## Homo sapiens ITFG1 (T-cell immunomodulatory protein) (entries 1 to 165 of 330)

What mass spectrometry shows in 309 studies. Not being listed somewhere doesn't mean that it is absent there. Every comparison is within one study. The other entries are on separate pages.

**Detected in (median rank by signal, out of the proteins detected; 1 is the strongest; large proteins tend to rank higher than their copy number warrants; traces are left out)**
urine; rank 580 of 2000 (7 studies, 470 to 1400)
pancreatic islets; rank 1300 of 5200 (2 studies, 1200 to 1300)
cultured adipocytes; rank 1500 of 6000 (1 study)
induced hepatocytes; rank 1800 of 5900 (1 study)
cortical organoids; rank 1800 of 5500 (2 studies)
cerebral cortex; rank 1800 of 5600 (3 studies, 1700 to 2500)
white matter; rank 2100 of 6900 (1 study)
iPSC-derived dopaminergic neurons; rank 2400 of 8800 (1 study)
craniopharyngioma; rank 1600 of 3600 (1 study)
stem cell-derived islets; rank 1900 of 4700 (1 study)
Ewing sarcoma cells; rank 2300 of 7300 (1 study)
frontal cortex; rank 1700 of 3900 (2 studies, 1300 to 2100)
bile duct; rank 1900 of 4600 (1 study)
valve interstitial cells; rank 2600 of 7600 (1 study)
pancreatic β-like cell spheroids; rank 1500 of 2400 (1 study)
parietal cortex; rank 1800 of 3700 (1 study)
iPSC-derived neurons; rank 2600 of 7500 (4 studies, 1900 to 5500)
NCI-H929 cells; rank 2900 of 8500 (1 study)
OV231 cells; rank 2600 of 7200 (1 study)
iPSC-derived cortical neurons; rank 2100 of 4600 (1 study)
occipital artery; rank 2000 of 4200 (1 study)
TT cells; rank 2900 of 8100 (1 study)
dentate gyrus; rank 2200 of 4900 (1 study)
monocyte-derived macrophages; rank 2500 of 5900 (3 studies, 2200 to 3300)
sperm; rank 2700 of 6800 (2 studies, 1500 to 3800)
bronchoalveolar lavage fluid; rank 2200 of 4600 (1 study)
organotypic epidermis; rank 2700 of 6700 (1 study)
internal thoracic artery endothelial cells; rank 1800 of 3000 (1 study)
THP-1 macrophages (Homo sapiens with Vaccinia virus); rank 2800 of 7200 (1 study)
hippocampal graft (Homo sapiens with Mus musculus); rank 2900 of 7600 (1 study)
temporal cortex; rank 2300 of 4800 (2 studies, 2000 to 2700)
hippocampus; rank 2200 of 4200 (1 study)
temporal artery; rank 2200 of 4200 (1 study)
iPSC-derived neural cells; rank 3100 of 8300 (1 study)
temporal lobe; rank 2100 of 3800 (1 study)
premotor cortex; rank 2100 of 3700 (1 study)
MRC-5 cells; rank 2700 of 5900 (1 study)
microglia; rank 3000 of 7200 (1 study)
induced neurons; rank 3000 of 7000 (4 studies, 1600 to 4500)
iPSC-derived midbrain dopaminergic neurons; rank 2900 of 6800 (2 studies, 1200 to 4600)
COR-L24 cells; rank 3300 of 8500 (1 study)
brain organoids (Homo sapiens with Oropouche virus); rank 2600 of 5200 (1 study)
OE33 cells; rank 2200 of 3700 (1 study)
neurons; rank 2800 of 5800 (1 study)
HFFF2 cells; rank 3000 of 6700 (1 study)
MRC-5 cells (Homo sapiens with Simian adenovirus Y25 with Severe acute respiratory syndrome coronavirus 2); rank 2800 of 5900 (1 study)
UPMM3 cells; rank 2100 of 3200 (1 study)
dermal fibroblasts; rank 3000 of 6200 (4 studies, 1300 to 4100)
THP-1 macrophages; rank 2800 of 5600 (3 studies, 2600 to 3600)
PC-3 cells; rank 3200 of 7000 (4 studies, 1700 to 3900)
cerebral organoids; rank 3000 of 6100 (6 studies, 1200 to 3600)
NCI-H660 cells; rank 3700 of 9500 (1 study)
endothelial colony forming cells; rank 3500 of 8300 (1 study)
mammary xenograft tumor (Homo sapiens with Mus musculus); rank 3500 of 8100 (1 study)
pancreatic cancer cells; rank 3100 of 6300 (1 study)
midbrain organoids; rank 3100 of 6300 (1 study)
lung endothelial cells; rank 3600 of 8500 (1 study)
keratinocytes; rank 2700 of 4900 (1 study)
liver endothelial cells; rank 3600 of 8400 (1 study)
skin organoid epidermis; rank 3300 of 7100 (1 study)
Calu-3 cells (Homo sapiens with Severe acute respiratory syndrome coronavirus 2); rank 3400 of 7400 (3 studies, 3200 to 4100)
soleus muscle; rank 3000 of 5800 (1 study)
kidney endothelial cells; rank 3700 of 8500 (1 study)
prostate cancer organoids; rank 3300 of 7100 (1 study)
HFFF-TERT fibroblasts (Homo sapiens with human cytomegalovirus); rank 3000 of 5800 (1 study)
urothelial tumor cells; rank 2400 of 3700 (1 study)
renal proximal tubular epithelial cells (Homo sapiens with BK polyomavirus); rank 3500 of 7500 (1 study)
renal proximal tubular epithelial cells; rank 3500 of 7500 (1 study)
prefrontal cortex; rank 3700 of 8500 (1 study)
fibroblasts (Homo sapiens with Human betaherpesvirus 5); rank 3300 of 6900 (1 study)
iPSC-derived astrocytes; rank 3300 of 6800 (3 studies, 2700 to 4100)
proximal tubular epithelial cells; rank 3200 of 6400 (1 study)
1BR3-hTERT cells; rank 3500 of 7400 (1 study)
Calu-3 cells; rank 3500 of 7400 (2 studies, 3100 to 3900)
CD4+ T cells; rank 3500 of 7700 (1 study)
PEO1 cells; rank 3200 of 6300 (1 study)
double-positive cells; rank 3100 of 5800 (1 study)
retinal pigment epithelium; rank 3500 of 7100 (1 study)
blood outgrowth endothelial cells; rank 3800 of 8300 (1 study)
H441 cells; rank 3600 of 7700 (2 studies, 3000 to 4300)
skin fibroblasts; rank 3000 of 5100 (2 studies, 2800 to 3100)
brain endothelial cells; rank 3800 of 8500 (1 study)
A549 cells (Homo sapiens with Simian adenovirus Y25 with Severe acute respiratory syndrome coronavirus 2); rank 3400 of 6400 (1 study)
cardiac organoids; rank 2600 of 3700 (1 study)
brain; rank 3000 of 5100 (3 studies, 1900 to 4400)
aortic endothelial cells; rank 3900 of 8600 (1 study)
cardiac endothelial cells; rank 3900 of 8400 (1 study)
NB1 cells; rank 3900 of 8300 (2 studies, 3800 to 4000)
HFFF2 cells (Homo sapiens with Human betaherpesvirus 5); rank 3500 of 6800 (1 study)
liver; rank 3400 of 6300 (2 studies, 1700 to 5000)
patient-derived tumoroids; rank 3500 of 6600 (1 study)
cholangiocytes; rank 3700 of 7500 (1 study)
JJN-3 cells; rank 4000 of 8400 (1 study)
thoracic aorta; rank 3600 of 6800 (1 study)
KM12L4a cells; rank 3300 of 5600 (1 study)
metastatic pancreatic ductal adenocarcinoma tumor; rank 3700 of 7000 (1 study)
differentiated neural progenitor cells; rank 3400 of 5900 (1 study)
HEK293T cells (Homo sapiens with Severe acute respiratory syndrome coronavirus 2); rank 3200 of 5200 (1 study)
iPSC-derived neuronal cells; rank 3900 of 7600 (1 study)
Huh7 cells; rank 4200 of 9000 (4 studies, 3600 to 4700)
pancreatic tumor; rank 4100 of 8200 (2 studies, 3300 to 4900)
neutrophils; rank 3200 of 5000 (1 study)
urothelial cells (Homo sapiens with BK polyomavirus); rank 3900 of 7500 (1 study)
urothelial cells; rank 3900 of 7500 (1 study)
GAMG cells; rank 3700 of 6600 (1 study)
articular chondrocytes; rank 3800 of 7200 (1 study)
A431 cells; rank 3000 of 4400 (1 study)
1321N1 cells; rank 4700 of 11000 (1 study)
LNCaP cells; rank 3600 of 6100 (4 studies, 2300 to 4100)
SK-MEL-28 cells; rank 4800 of 11000 (1 study)
breast tumor; rank 3100 of 4600 (1 study)
AGS cells; rank 3400 of 5300 (3 studies, 3200 to 4200)
KCNR cells; rank 4300 of 8700 (1 study)
fibroblasts; rank 4000 of 7300 (3 studies, 2800 to 4200)
BT-20 cells; rank 4200 of 8100 (1 study)
VCaP cells; rank 3700 of 6300 (2 studies)
foreskin fibroblasts; rank 3200 of 4800 (1 study)
LNCaP AI cells; rank 3900 of 6700 (1 study)
brain microvascular endothelial cells; rank 3800 of 6500 (2 studies, 3300 to 4300)
SK-BR-3 cells; rank 3600 of 5700 (2 studies, 3500 to 3700)
LS180 cells; rank 5000 of 11000 (1 study)
bronchial epithelial cells; rank 3500 of 5500 (1 study)
Ishikawa cells; rank 3900 of 6800 (1 study)
N/TERT-1 keratinocytes; rank 4000 of 6900 (1 study)
gingival fibroblasts (Homo sapiens with Human alphaherpesvirus 1); rank 3500 of 5200 (1 study)
synovial fibroblasts; rank 3800 of 6000 (1 study)
intestinal organoid monolayers (Homo sapiens with microbial community); rank 3900 of 6300 (1 study)
colorectal tumor; rank 4900 of 10000 (1 study)
iPSC-derived macrophages; rank 4700 of 9100 (1 study)
prostate cancer cells; rank 4800 of 9600 (1 study)
low-grade serous ovarian carcinoma cell lines; rank 3600 of 5500 (1 study)
bronchial epithelial cells (Homo sapiens with Severe acute respiratory syndrome-related coronavirus); rank 3700 of 5400 (1 study)
bronchial epithelial cells (Homo sapiens with Severe acute respiratory syndrome coronavirus 2); rank 3600 of 5400 (1 study)
breast; rank 4300 of 7300 (1 study)
MelJuSo cells; rank 4100 of 6700 (1 study)
fibroblasts (Homo sapiens with Murine respirovirus); rank 4300 of 7300 (1 study)
LM2 cells; rank 4300 of 7400 (1 study)
hTERT RPE-1 cells; rank 4200 of 7100 (1 study)
KYSE-270 cells; rank 4600 of 8300 (1 study)
transplanted colon organoids; rank 4100 of 6700 (1 study)
AsPC-1 cells; rank 4100 of 6700 (1 study)
iPSC-derived cardiomyocytes; rank 4700 of 8600 (2 studies, 4000 to 5400)
exocrine pancreas; rank 4200 of 6700 (1 study)
iPSC-derived retinal pigment epithelium; rank 4400 of 7600 (1 study)
HEK293 cells; rank 4600 of 8100 (6 studies, 3300 to 7500)
colorectal cancer organoids; rank 4000 of 6200 (1 study)
neural progenitor cells; rank 4400 of 7300 (3 studies, 3900 to 5300)
induced pluripotent stem cells; rank 4300 of 7100 (2 studies, 3500 to 5100)
HUVEC; rank 4800 of 8900 (2 studies, 3700 to 6000)
SU.86.86 cells; rank 4600 of 7900 (1 study)
HepG2 cells; rank 4700 of 8200 (8 studies, middle half 4200 to 4900)
MAST109 cells; rank 4800 of 8700 (1 study)
NCI-H292 cells; rank 4000 of 6000 (1 study)
ovarian clear cell carcinoma cells; rank 4100 of 6100 (1 study)
MCF7 cells; rank 4400 of 7100 (10 studies, middle half 3200 to 4900)
colon goblet cells; rank 4300 of 6800 (1 study)
BT-474 cells; rank 4600 of 7700 (2 studies, 3600 to 5600)
IMR-90 cells; rank 4500 of 7500 (1 study)
MDA-MB-231 cells; rank 5100 of 9300 (2 studies, 5000 to 5100)
MDA-MB-468 cells; rank 5500 of 11000 (1 study)
pancreas; rank 4200 of 6300 (2 studies, 4100 to 4200)
SW620 cells; rank 4300 of 6500 (1 study)
SW480 cells; rank 4900 of 8500 (1 study)
Mast97 cells; rank 5000 of 8700 (1 study)
Flp-In 293 cells; rank 4700 of 7700 (1 study)